Ubinuclein-2 (Ubn2), Mus musculus

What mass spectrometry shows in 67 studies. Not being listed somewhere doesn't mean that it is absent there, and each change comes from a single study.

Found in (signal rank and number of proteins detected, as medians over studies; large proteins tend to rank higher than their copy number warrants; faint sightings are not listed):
- pancreatic epithelial cells	#750 of 5400 (1 study)
- bone marrow-derived dendritic cells	#1500 of 2600 (1 study)
- Th17 cells	#2500 of 6000 (1 study)
- paw skin	#2800 of 6900 (2 studies, 2600 to 3000)
- lymph node T cells	#2900 of 7000 (1 study)
- ML-1 cells	#2900 of 7000 (1 study)
- bone marrow-derived dendritic cells (Mus musculus with Murine coronavirus)	#1800 of 2600 (1 study)
- cortical neurons	#3300 of 8600 (1 study)
- small intestine	#3000 of 6900 (1 study)
- E0771 cells	#3100 of 6000 (1 study)
- induced regulatory T cells	#2500 of 3800 (1 study)
- blood progenitor cells	#3800 of 8300 (1 study)
- MH22a cells	#3400 of 6300 (1 study)
- B cells	#3800 of 7500 (1 study)
- B16-F10 cells	#3700 of 7400 (1 study)
- Th2 cells	#3800 of 7200 (2 studies, 3300 to 4300)
- anterior presomitic mesoderm	#4100 of 7500 (1 study)
- embryonic stem cells	#3900 of 6400 (8 studies, middle half 3500 to 4200)
- hepatoma cells	#4500 of 8600 (1 study)
- immortalized bone marrow-derived macrophages	#3500 of 5100 (1 study)
- somites	#4300 of 7500 (1 study)
- colon epithelial cells	#4300 of 7300 (2 studies, 3700 to 4900)
- posterior presomitic mesoderm	#4300 of 7400 (1 study)
- embryonic fibroblasts	#4800 of 9000 (1 study)
- pluripotent stem cells	#4400 of 7000 (1 study)
- embryo	#4000 of 5700 (1 study)
- retina	#4500 of 7300 (1 study)
- spermatogonia	#4500 of 7300 (1 study)
- CD8+ T cells	#4500 of 7200 (4 studies, 4300 to 4700)
- Neuro-2a cells	#4600 of 7200 (2 studies, 4200 to 4900)
- bone marrow inflammatory monocytes	#4600 of 6700 (1 study)
- T cells	#5000 of 7400 (1 study)
- IMG microglial cells	#5200 of 7700 (2 studies, 5100 to 5200)
- Hepa 1-6 cells	#5200 of 7800 (1 study)
- ovary	#5500 of 7900 (1 study)

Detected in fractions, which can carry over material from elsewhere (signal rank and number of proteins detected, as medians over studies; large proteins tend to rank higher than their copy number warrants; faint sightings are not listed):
- pluripotent stem cells, chromatin	#1200 of 5600 (1 study)
- embryonic stem cells, nuclear extract	#1100 of 3800 (1 study)
- embryonic stem cells, chromatin	#2200 of 7900 (1 study)

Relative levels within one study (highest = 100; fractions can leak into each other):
- paw skin 100, dorsal root ganglion 15
- fractions of neural stem cells: nucleus 100, whole 57, cytosol 35

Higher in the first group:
- CD19+ B cells sorted from lymph nodes of adult C57BL/6 mice | LPS and IL-4 (24 h) vs naive | 1.8x (n=3)
- B cells purified from lymph nodes of adult C57BL/6 mice | anti-CD40 (40 h) vs naive | 2x (n=3)
- B cells purified from lymph nodes of adult C57BL/6 mice | anti-CD40 + IL-4 (40 h) vs naive | 4.8x (n=3)
- B cells purified from lymph nodes of adult C57BL/6 mice | anti-IgM (40 h) vs naive | 3.5x (n=3)
- B cells purified from lymph nodes of adult C57BL/6 mice | anti-IgM + anti-CD40 (40 h) vs naive | 3.8x (n=3); this study has 2 more such comparisons
- membrane fraction of bone marrow cells from INR leukemic mice cultured ex vivo | methyl beta-cyclodextrin (6 h) vs vehicle | 1.6x (n=3)
- CD8+ T cells from wild-type mice | CD3/CD28 stimulation for 48 h vs not stimulated, Foxk1 knockout | 1.9x (n=4)
- EpCAM+ colonic epithelial cells sorted from distal colon of C57BL/6 mice | wild-type C. rodentium-attached cells (6 dpi) vs uninfected | 1.3x (n=3)
- EpCAM+ colonic epithelial cells sorted from distal colon of C57BL/6 mice | CRM12 C. rodentium-attached cells (6 dpi) vs uninfected | 1.3x (n=3)
- mouse embryonic stem cell-derived gastruloids | 120 h vs 0 h | 1.5x (n=3)
- intestinal epithelial cells isolated from the colon of mice | wild-type Citrobacter rodentium infection vs uninfected | 1.5x (n=2)
- mouse MH22a hepatoma cells | tirapazamine-resistant subline (kept in 5 µM tirapazamine) vs parental line | 1.3x (n=3)
- sorted male germ cells from mouse testis | early diplotene vs late pachytene spermatocytes | 2.8x (n=3)

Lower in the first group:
- membrane fraction of bone marrow cells from INR leukemic mice co-cultured with bone marrow endothelial cells | Compound 27 Elovl1 inhibitor (7 days) vs vehicle | 2.3x (n=3)
- mouse EPP2 pancreatic cancer cells with doxycycline-induced Cas9 | 50 nM rapamycin (40 h) vs DMSO in Ctu1 knockout cells | 2x (n=5)
- mouse EPP2 pancreatic cancer cells with doxycycline-induced Cas9 | 50 nM rapamycin (40 h) vs DMSO in Elp3 knockout cells | 1.7x (n=5)
- mouse oocytes and preimplantation embryos | late 1-cell embryo vs MII oocyte | quantified only in MII oocyte (n=3)
- CD11b-positive microglia isolated from cerebrum of mice | APP NL-G-F knock-in vs wild type, 12 months old | 2.9x (n=3)

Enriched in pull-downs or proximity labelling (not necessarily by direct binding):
- streptavidin pull-downs from nuclear lysates of mouse TNG-A embryonic stem cells expressing BirA | Ubn1-AVI pull-down vs negative control pull-down | quantified only in Ubn1 bait (n=3)
- streptavidin pull-downs from nuclear lysates of mouse TNG-A embryonic stem cells expressing BirA | Ubn2-AVI pull-down vs negative control pull-down | quantified only in Ubn2 bait (n=3)
- anti-FLAG pull-downs from nuclear lysates of mouse E14 embryonic stem cells grown in serum-LIF for 48 h | Zbtb2-FLAG pull-down vs untagged wild-type control pull-down | quantified only in Zbtb2-FLAG (n=3)
- streptavidin pull-downs from nuclear extracts of mouse embryonic stem cells | biotin-MBD2a pull-down vs control pull-down | quantified only in MBD2a bait (n=3)
- streptavidin pull-downs from mouse gastruloids expressing a p300 proximity-labelling fusion | biotin-labelled p300 proximity pull-down vs no-biotin control | 20x (n=3)
- immunoprecipitates from liver nuclear extracts of mice | anti-PER2 immunoprecipitation from wild-type vs Per1/2 knockout extract | 6.2x (n=2)
- streptavidin pull-downs from nuclear lysates of mouse TNG-A embryonic stem cells with BirA | tagged Zbtb2 pull-down vs no-bait control pull-down | quantified only in Zbtb2 bait (n=3)
- streptavidin pull-downs from nuclear lysates of mouse TNG-A embryonic stem cells lacking Zbtb2 and Zbtb25, with BirA | Zbtb2-AVI pull-down vs no-bait control pull-down | quantified only in Zbtb2-AVI (n=3)
- streptavidin pull-downs from nuclear lysates of mouse TNG-A embryonic stem cells with BirA | Zbtb2-HAF pull-down vs no-bait control pull-down, wild-type cells | quantified only in Zbtb2-HAF wild type (n=3)

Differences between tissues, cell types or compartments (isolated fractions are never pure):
- mouse neural stem cells | nucleus vs whole cell input | 1.7x higher (n=4)
- mouse neural stem cells | nucleus vs cytosol | 2.8x higher (n=4)

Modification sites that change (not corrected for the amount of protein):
- S1016 phosphorylation (Q80WC1): mouse Ba/F3 pro-B cells expressing JAK2 | JAK2 V617F vs wild-type JAK2, both untreated | 3.2x higher (n=4)
- S1091 phosphorylation (Q80WC1): mouse 3T3-L1 adipocytes differentiated in culture | dexamethasone vs untreated, both insulin-stimulated | 1.8x higher (n=4)
- S1091 phosphorylation (Q80WC1): mouse 3T3-L1 adipocytes differentiated in culture | dexamethasone vs untreated, both unstimulated | 2.4x higher (n=4)
- S1091 phosphorylation (Q80WC1): mouse Ba/F3 pro-B cells expressing JAK2 | EPO vs untreated, wild-type JAK2 | 2.1x lower (n=4)
- S1091 phosphorylation (Q80WC1): mouse Ba/F3 cells expressing FLT3-ITD with the insertion in the juxtamembrane domain | quizartinib (24 h) vs untreated | 1.8x higher (n=4)
- S1091 phosphorylation (Q80WC1): ULK1/ULK2 double knockout mouse embryonic fibroblasts | human ULK1 re-expression vs vector control, both starved in HBSS | 2x lower (n=5)
- S13 phosphorylation (Q80WC1): mouse 3T3-L1 adipocytes differentiated in culture | dexamethasone vs untreated, both insulin-stimulated | 1.6x higher (n=4)
- S236 phosphorylation (Q80WC1): mouse 3T3-L1 adipocytes differentiated in culture | dexamethasone vs untreated, both unstimulated | 1.5x higher (n=4)
- S236 phosphorylation (UID50801): mouse IB10 embryonic stem cells | 1 Gy X-rays vs unirradiated, 4 h after irradiation | 1.6x lower (n=6)
- S236 phosphorylation (UID50801): mouse IB10 embryonic stem cells | 0.1 Gy X-rays vs unirradiated, 24 h after irradiation | 1.9x lower (n=6)
- S236 phosphorylation (Q80WC1): quiescent primary lung fibroblasts from mice, grown to confluence in culture | 450 mOsm/l medium vs 350 mOsm/l control, both at 37 °C | 1.4x lower (n=2)
- S570 phosphorylation (Q80WC1): mouse Ba/F3 pro-B cells expressing JAK2 | JAK2 V617F vs wild-type JAK2, both untreated | quantified only in V617F untreated (n=4)
- S570 phosphorylation (Q80WC1): mouse Ba/F3 pro-B cells expressing JAK2 | EPO vs untreated, wild-type JAK2 | quantified only in WT EPO (n=4)